# Plasmodium falciparum PF3D7_0500900 (Serine/threonine protein kinase, FIKK family) [Q8I491]

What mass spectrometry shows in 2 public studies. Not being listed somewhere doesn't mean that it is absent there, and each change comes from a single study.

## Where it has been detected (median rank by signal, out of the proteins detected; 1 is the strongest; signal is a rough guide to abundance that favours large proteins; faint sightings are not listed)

• cultured cells (Plasmodium falciparum with Homo sapiens) | #1400 of 2600 (1 study)
• cultured cells | #2200 of 4100 (1 study)
• gametocytes | #2700 of 4300 (1 study)

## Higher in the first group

• GID1 knockout vs wild type — Plasmodium falciparum parasites in cultured human red blood cells, whole cell lysate — 1.7x (n=5)